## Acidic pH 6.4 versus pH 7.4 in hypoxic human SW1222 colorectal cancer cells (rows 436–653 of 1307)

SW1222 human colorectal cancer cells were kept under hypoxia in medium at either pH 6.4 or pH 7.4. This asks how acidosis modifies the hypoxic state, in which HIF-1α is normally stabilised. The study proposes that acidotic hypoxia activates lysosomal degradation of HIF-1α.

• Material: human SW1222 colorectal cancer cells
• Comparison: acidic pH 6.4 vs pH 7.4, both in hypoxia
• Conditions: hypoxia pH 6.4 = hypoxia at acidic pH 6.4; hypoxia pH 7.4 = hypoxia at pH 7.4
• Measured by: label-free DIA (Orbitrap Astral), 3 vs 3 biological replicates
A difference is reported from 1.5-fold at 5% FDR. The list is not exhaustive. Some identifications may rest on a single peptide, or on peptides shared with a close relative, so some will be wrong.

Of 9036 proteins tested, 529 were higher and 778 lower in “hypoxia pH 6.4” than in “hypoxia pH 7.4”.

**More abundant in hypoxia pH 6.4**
gene	accession	name	fold change	replicates agreeing
SHBG	P04278	Sex hormone-binding globulin	2×	3/3
ASAP2	O43150	Arf-GAP with SH3 domain, ANK repeat and PH domain-containing protein 2	2×	3/3
INAVA	Q3KP66	Innate immunity activator protein	2×	3/3
TMBIM1	Q969X1	Protein lifeguard 3	2×	3/3
EIF4EBP1	Q13541	Eukaryotic translation initiation factor 4E-binding protein 1	2×	3/3
IL13RA1	P78552	Interleukin-13 receptor subunit alpha-1	2×	3/3
HERPUD1	Q15011	Homocysteine-responsive endoplasmic reticulum-resident ubiquitin-like domain member 1 protein	2×	3/3
UPK2	O00526	Uroplakin-2	2×	3/3
FA2H	Q7L5A8	Fatty acid 2-hydroxylase	2×	3/3
DNAJB4	Q9UDY4	DnaJ homolog subfamily B member 4	2×	3/3
MBOAT2	Q6ZWT7	Membrane-bound glycerophospholipid O-acyltransferase 2	2×	3/3
RHPN2	Q8IUC4	Rhophilin-2	2×	3/3
PLCD1	P51178	1-phosphatidylinositol 4,5-bisphosphate phosphodiesterase delta-1	2×	3/3
GPC1	P35052	Glypican-1	2×	3/3
GTPBP2	Q9BX10	GTP-binding protein 2	2×	3/3
SGK2	Q9HBY8	Serine/threonine-protein kinase Sgk2	2×	3/3
ERMP1	Q7Z2K6	Endoplasmic reticulum metallopeptidase 1	2×	3/3
SFN	P31947	14-3-3 protein sigma	2×	3/3
CPN1	P15169	Carboxypeptidase N catalytic chain	2×	3/3
GPR107	Q5VW38	Protein GPR107	2×	3/3
HID1	Q8IV36	Protein HID1	2×	3/3
HSPA13	P48723	Heat shock 70 kDa protein 13	2×	3/3
NIBAN1	Q9BZQ8	Protein Niban 1	1.9×	3/3
NDEL1	Q9GZM8	Nuclear distribution protein nudE-like 1	1.9×	3/3
ITGB8	P26012	Integrin beta-8	1.9×	2/2
TNFRSF10D	Q9UBN6	Tumor necrosis factor receptor superfamily member 10D	1.9×	3/3
NDRG1	Q92597	Protein NDRG1	1.9×	3/3
CDK16	Q00536	Cyclin-dependent kinase 16	1.9×	3/3
DLGAP4	Q9Y2H0	Disks large-associated protein 4	1.9×	3/3
PJA2	O43164	E3 ubiquitin-protein ligase Praja-2	1.9×	3/3
F10	P00742	Coagulation factor X	1.9×	3/3
TPBG	Q13641	Trophoblast glycoprotein	1.9×	3/3
RAB5B	P61020	Ras-related protein Rab-5B	1.9×	3/3
SLC27A1	Q6PCB7	Long-chain fatty acid transport protein 1	1.9×	3/3
FGD6	Q6ZV73	FYVE, RhoGEF and PH domain-containing protein 6	1.9×	3/3
TEAD3	Q99594	Transcriptional enhancer factor TEF-5	1.9×	3/3
SERPINB9	P50453	Serpin B9	1.9×	3/3
IL33	O95760	Interleukin-33	1.9×	3/3
TGFA	P01135	Protransforming growth factor alpha	1.9×	3/3
ADAMTS13	Q76LX8	A disintegrin and metalloproteinase with thrombospondin motifs 13	1.9×	3/3
FKBP14	Q9NWM8	Peptidyl-prolyl cis-trans isomerase FKBP14	1.9×	3/3
RARG	P13631	Retinoic acid receptor gamma	1.9×	3/3
TMCC1	O94876	Transmembrane and coiled-coil domains protein 1	1.9×	3/3
LRRC8A	Q8IWT6	Volume-regulated anion channel subunit LRRC8A	1.9×	3/3
NEDD9	Q14511	Enhancer of filamentation 1	1.9×	3/3
PAAT	Q9H8K7	ATPase PAAT	1.9×	3/3
SLC67A1	Q96BI1	Solute carrier family 67 member A1	1.9×	3/3
RAB2B	Q8WUD1	Ras-related protein Rab-2B	1.9×	3/3
SEMA4B	Q9NPR2	Semaphorin-4B	1.9×	3/3
STN1	Q9H668	CST complex subunit STN1	1.9×	3/3
BCAR3	O75815	Breast cancer anti-estrogen resistance protein 3	1.9×	3/3
TMBIM6	P55061	Bax inhibitor 1	1.9×	3/3
FBRS	Q9HAH7	Probable fibrosin-1	1.9×	3/3
ANTXR2	P58335	Anthrax toxin receptor 2	1.9×	3/3
MFGE8	Q08431	Lactadherin	1.9×	3/3
MYO18A	Q92614	Unconventional myosin-XVIIIa	1.9×	3/3
CLK3	P49761	Dual specificity protein kinase CLK3	1.9×	3/3
BCL3	P20749	B-cell lymphoma 3 protein	1.9×	3/3
PLEKHG6	Q3KR16	Pleckstrin homology domain-containing family G member 6	1.9×	3/3
SERPINB5	P36952	Serpin B5	1.9×	3/3
VILL	O15195	Villin-like protein	1.9×	3/3
MYO7B	Q6PIF6	Unconventional myosin-VIIb	1.9×	3/3
FDFT1	P37268	Squalene synthase	1.9×	3/3
SDC4	P31431	Syndecan-4	1.9×	3/3
HSPA6	P17066	Heat shock 70 kDa protein 6	1.9×	3/3
FERMT3	Q86UX7	Fermitin family homolog 3	1.9×	3/3
QPCTL	Q9NXS2	Glutaminyl-peptide cyclotransferase-like protein	1.9×	3/3
AHNAK2	Q8IVF2	Protein AHNAK2	1.9×	3/3
TMEM39A	Q9NV64	Transmembrane protein 39A	1.9×	3/3
ITGB6	P18564	Integrin beta-6	1.9×	3/3
CAPS	Q13938	Calcyphosin	1.9×	3/3
EVPL	Q92817	Envoplakin	1.9×	3/3
SLC4A7	Q9Y6M7	Sodium bicarbonate cotransporter 3	1.9×	3/3
CLU	P10909	Clusterin	1.9×	3/3
S100A14	Q9HCY8	Protein S100-A14	1.9×	3/3
EML2	O95834	Echinoderm microtubule-associated protein-like 2	1.9×	3/3
SELENOH	Q8IZQ5	Selenoprotein H	1.9×	3/3
NPC1	O15118	NPC intracellular cholesterol transporter 1	1.9×	3/3
BHLHE40	O14503	Class E basic helix-loop-helix protein 40	1.9×	3/3
HELZ2	Q9BYK8	3'-5' exoribonuclease HELZ2	1.9×	3/3
MAGED2	Q9UNF1	Melanoma-associated antigen D2	1.9×	3/3
MGAT1	P26572	Alpha-1,3-mannosyl-glycoprotein 2-beta-N-acetylglucosaminyltransferase	1.8×	3/3
TAP1	Q03518	Antigen peptide transporter 1	1.8×	3/3
DEGS1	O15121	Sphingolipid delta(4)-desaturase DES1	1.8×	3/3
GNE	Q9Y223	Bifunctional UDP-N-acetylglucosamine 2-epimerase/N-acetylmannosamine kinase	1.8×	3/3
ITGA5	P08648	Integrin alpha-5	1.8×	3/3
PLEC	Q15149	Plectin	1.8×	3/3
PNPLA8	Q9NP80	Calcium-independent phospholipase A2-gamma	1.8×	3/3
SGSM3	Q96HU1	Small G protein signaling modulator 3	1.8×	3/3
LRP8	Q14114	Low-density lipoprotein receptor-related protein 8	1.8×	3/3
ERBB3	P21860	Receptor tyrosine-protein kinase erbB-3	1.8×	3/3
RTN2	O75298	Reticulon-2	1.8×	3/3
KDM6B	O15054	Lysine-specific demethylase 6B	1.8×	3/3
TRIM4	Q9C037	E3 ubiquitin-protein ligase TRIM4	1.8×	3/3
TEP1	Q99973	Telomerase protein component 1	1.8×	3/3
BTG1	P62324	Protein BTG1	1.8×	3/3
VLDLR	P98155	Very low-density lipoprotein receptor	1.8×	3/3
HES1	Q14469	Transcription factor HES-1	1.8×	3/3
ARHGAP42	A6NI28	Rho GTPase-activating protein 42	1.8×	3/3
MPZL2	O60487	Myelin protein zero-like protein 2	1.8×	3/3
PGPEP1	Q9NXJ5	Pyroglutamyl-peptidase 1	1.8×	3/3
ELOVL1	Q9BW60	Very long chain fatty acid elongase 1	1.8×	3/3
UXS1	Q8NBZ7	UDP-glucuronic acid decarboxylase 1	1.8×	3/3
IGF2BP2	Q9Y6M1	Insulin-like growth factor 2 mRNA-binding protein 2	1.8×	3/3
ARL8A	Q96BM9	ADP-ribosylation factor-like protein 8A	1.8×	3/3
ADH1C	P00326	Alcohol dehydrogenase 1C	1.8×	3/3
KIF7	Q2M1P5	Kinesin-like protein KIF7	1.8×	3/3
PALM3	A6NDB9	Paralemmin-3	1.8×	3/3
HSPA1A/HSPA1B	P0DMV8	Heat shock 70 kDa protein 1A	1.8×	3/3

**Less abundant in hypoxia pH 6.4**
gene	accession	description	fold change	replicates agreeing
COQ4	Q9Y3A0	Ubiquinone biosynthesis protein COQ4 homolog, mitochondrial	2.3×	3/3
KIF20B	Q96Q89	Kinesin-like protein KIF20B	2.3×	3/3
STXBP4	Q6ZWJ1	Syntaxin-binding protein 4	2.3×	3/3
KNSTRN	Q9Y448	Small kinetochore-associated protein	2.3×	3/3
GAMT	Q14353	Guanidinoacetate N-methyltransferase	2.3×	3/3
NR2C1	P13056	Nuclear receptor subfamily 2 group C member 1	2.3×	3/3
ZNF593	O00488	Zinc finger protein 593	2.3×	3/3
PCM1	Q15154	Pericentriolar material 1 protein	2.3×	3/3
KIF11	P52732	Kinesin-like protein KIF11	2.3×	3/3
SEL1L3	Q68CR1	Protein sel-1 homolog 3	2.3×	3/3
CBX2	Q14781	Chromobox protein homolog 2	2.3×	3/3
MORC4	Q8TE76	MORC family CW-type zinc finger protein 4	2.3×	3/3
TIPIN	Q9BVW5	TIMELESS-interacting protein	2.3×	3/3
RCHY1	Q96PM5	RING finger and CHY zinc finger domain-containing protein 1	2.3×	3/3
SELENON	Q9NZV5	Selenoprotein N	2.3×	3/3
CCDC14	Q49A88	Coiled-coil domain-containing protein 14	2.3×	3/3
TRDMT1	O14717	tRNA (cytosine(38)-C(5))-methyltransferase	2.3×	3/3
BUB1B	O60566	Mitotic checkpoint serine/threonine-protein kinase BUB1 beta	2.3×	3/3
HYLS1	Q96M11	Centriolar and ciliogenesis-associated protein HYLS1	2.3×	3/3
IFT74	Q96LB3	Intraflagellar transport protein 74 homolog	2.3×	3/3
TRMO	Q9BU70	tRNA (adenine(37)-N6)-methyltransferase	2.3×	3/3
DLX5	P56178	Homeobox protein DLX-5	2.3×	3/3
GPC4	O75487	Glypican-4	2.3×	3/3
UNG	P13051	Uracil-DNA glycosylase	2.3×	3/3
HIF1A	Q16665	Hypoxia-inducible factor 1-alpha	2.3×	3/3
SLC12A2	P55011	Solute carrier family 12 member 2	2.3×	3/3
NDC80	O14777	Kinetochore protein NDC80 homolog	2.3×	3/3
AURKB	Q96GD4	Aurora kinase B	2.3×	3/3
NUSAP1	Q9BXS6	Nucleolar and spindle-associated protein 1	2.3×	3/3
ANAPC16	Q96DE5	Anaphase-promoting complex subunit 16	2.3×	3/3
LRP4	O75096	Low-density lipoprotein receptor-related protein 4	2.3×	3/3
NKD1	Q969G9	Protein naked cuticle homolog 1	2.3×	3/3
DLGAP5	Q15398	Disks large-associated protein 5	2.3×	3/3
CNBP	P62633	CCHC-type zinc finger nucleic acid binding protein	2.3×	3/3
ARMC5	Q96C12	Armadillo repeat-containing protein 5	2.3×	3/3
TTC21B	Q7Z4L5	Tetratricopeptide repeat protein 21B	2.3×	3/3
HYCC1	Q9BYI3	Hyccin	2.2×	3/3
LMO4	P61968	LIM domain transcription factor LMO4	2.2×	3/3
TRIM26	Q12899	Tripartite motif-containing protein 26	2.2×	3/3
BCL11A	Q9H165	BCL11 transcription factor A	2.2×	3/3
ECT2	Q9H8V3	Protein ECT2	2.2×	3/3
RNF34	Q969K3	E3 ubiquitin-protein ligase RNF34	2.2×	3/3
BARD1	Q99728	BRCA1-associated RING domain protein 1	2.2×	3/3
SAMD1	Q6SPF0	Sterile alpha motif domain-containing protein 1	2.2×	3/3
PLK1	P53350	Serine/threonine-protein kinase PLK1	2.2×	3/3
ZBTB10	Q96DT7	Zinc finger and BTB domain-containing protein 10	2.2×	3/3
PWWP3A	Q2TAK8	PWWP domain-containing DNA repair factor 3A	2.2×	3/3
BAZ1B	Q9UIG0	Tyrosine-protein kinase BAZ1B	2.2×	3/3
TCEAL1	Q15170	Transcription elongation factor A protein-like 1	2.2×	2/2
RNF115	Q9Y4L5	E3 ubiquitin-protein ligase RNF115	2.2×	3/3
RIF1	Q5UIP0	Telomere-associated protein RIF1	2.2×	3/3
SMYD4	Q8IYR2	Protein-lysine N-methyltransferase SMYD4	2.2×	3/3
IFT70A	Q86WT1	Intraflagellar transport protein 70A	2.2×	3/3
DLX6	P56179	Homeobox protein DLX-6	2.2×	3/3
UCK2	Q9BZX2	Uridine-cytidine kinase 2	2.2×	3/3
XRCC3	O43542	DNA repair protein XRCC3	2.2×	3/3
KIFC1	Q9BW19	Kinesin-like protein KIFC1	2.2×	3/3
TMC5	Q6UXY8	Transmembrane channel-like protein 5	2.2×	3/3
PPP1R3E	Q9H7J1	Protein phosphatase 1 regulatory subunit 3E	2.2×	2/2
RNF168	Q8IYW5	E3 ubiquitin-protein ligase RNF168	2.2×	3/3
CTSV	O60911	Cathepsin L2	2.2×	3/3
HS6ST2	Q96MM7	Heparan-sulfate 6-O-sulfotransferase 2	2.2×	3/3
TXNDC16	Q9P2K2	Thioredoxin domain-containing protein 16	2.2×	3/3
UBE2C	O00762	Ubiquitin-conjugating enzyme E2 C	2.1×	3/3
DMRTA2	Q96SC8	Doublesex- and mab-3-related transcription factor A2	2.1×	2/2
PRR11	Q96HE9	Proline-rich protein 11	2.1×	3/3
DACH1	Q9UI36	Dachshund homolog 1	2.1×	3/3
DCLRE1A	Q6PJP8	DNA cross-link repair 1A protein	2.1×	2/2
CCNB1	P14635	G2/mitotic-specific cyclin-B1	2.1×	3/3
ARHGEF37	A1IGU5	Rho guanine nucleotide exchange factor 37	2.1×	3/3
ZNF91	Q05481	Zinc finger protein 91	2.1×	3/3
ZNHIT6	Q9NWK9	Box C/D snoRNA protein 1	2.1×	3/3
PRELID1	Q9Y255	PRELI domain-containing protein 1, mitochondrial	2.1×	3/3
POLR1H	Q9P1U0	DNA-directed RNA polymerase I subunit RPA12	2.1×	3/3
MEX3D	Q86XN8	RNA-binding protein MEX3D	2.1×	3/3
PRADC1	Q9BSG0	Protease-associated domain-containing protein 1	2.1×	3/3
CCND1	P24385	G1/S-specific cyclin-D1	2.1×	3/3
ZBTB9	Q96C00	Zinc finger and BTB domain-containing protein 9	2.1×	3/3
ZNF816	Q0VGE8	Zinc finger protein 816	2.1×	3/3
HIRIP3	Q9BW71	HIRA-interacting protein 3	2.1×	3/3
CEBPB	P17676	CCAAT/enhancer-binding protein beta	2.1×	3/3
C2orf15	Q8WU43	Uncharacterized protein C2orf15	2.1×	3/3
PHF19	Q5T6S3	PHD finger protein 19	2.1×	3/3
ZSCAN21	Q9Y5A6	Zinc finger and SCAN domain-containing protein 21	2.1×	3/3
CIRBP	Q14011	Cold-inducible RNA-binding protein	2.1×	3/3
SLC35E2B	P0CK96	Solute carrier family 35 member E2B	2.1×	3/3
NUF2	Q9BZD4	Kinetochore protein Nuf2	2.1×	3/3
HMG20B	Q9P0W2	SWI/SNF-related matrix-associated actin-dependent regulator of chromatin subfamily E member 1-related	2.1×	3/3
FMNL3	Q8IVF7	Formin-like protein 3	2.1×	3/3
KRCC1	Q9NPI7	Lysine-rich coiled-coil protein 1	2.1×	3/3
TOPBP1	Q92547	DNA topoisomerase 2-binding protein 1	2.1×	3/3
ZNF639	Q9UID6	Zinc finger protein 639	2.1×	3/3
C16orf87	Q6PH81	UPF0547 protein C16orf87	2.1×	3/3
ADAM15	Q13444	Disintegrin and metalloproteinase domain-containing protein 15	2.1×	3/3
THAP4	Q8WY91	Peroxynitrite isomerase THAP4	2.1×	3/3
SUV39H1	O43463	Histone-lysine N-methyltransferase SUV39H1	2.1×	3/3
USP1	O94782	Ubiquitin carboxyl-terminal hydrolase 1	2.1×	3/3
DUT	P33316	Deoxyuridine 5'-triphosphate nucleotidohydrolase, mitochondrial	2.1×	3/3
PCDHB14	Q9Y5E9	Protocadherin beta-14	2.1×	3/3
CKS2	P33552	Cyclin-dependent kinases regulatory subunit 2	2.1×	3/3
Mgu	P10746	Uroporphyrinogen-III synthase	2.1×	3/3
MTMR4	Q9NYA4	Phosphatidylinositol-3,5-bisphosphate 3-phosphatase MTMR4	2.1×	3/3
NES	P48681	Nestin	2.1×	3/3
IRAK2	O43187	Interleukin-1 receptor-associated kinase-like 2	2×	3/3
CHAF1B	Q13112	Chromatin assembly factor 1 subunit B	2×	3/3
SPAG5	Q96R06	Sperm-associated antigen 5	2×	3/3
SPRY1	O43609	Protein sprouty homolog 1	2×	3/3
DHX40	Q8IX18	Probable ATP-dependent RNA helicase DHX40	2×	3/3
KIAA0586	Q9BVV6	Protein TALPID3	2×	2/2